CTHT_0016060 GrpE protein homolog, Chaetomium thermophilum

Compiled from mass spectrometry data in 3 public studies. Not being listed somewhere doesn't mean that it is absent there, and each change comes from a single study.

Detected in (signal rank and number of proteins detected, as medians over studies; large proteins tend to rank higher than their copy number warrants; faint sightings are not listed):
- cultured cells: rank 380 of 5000 (1 study)
- mycelium: rank 730 of 3700 (1 study)

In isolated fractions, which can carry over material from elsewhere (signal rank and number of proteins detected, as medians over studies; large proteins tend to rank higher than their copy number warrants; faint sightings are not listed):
- cultured cells, high-molecular-weight SEC fractions: rank 410 of 3000 (1 study)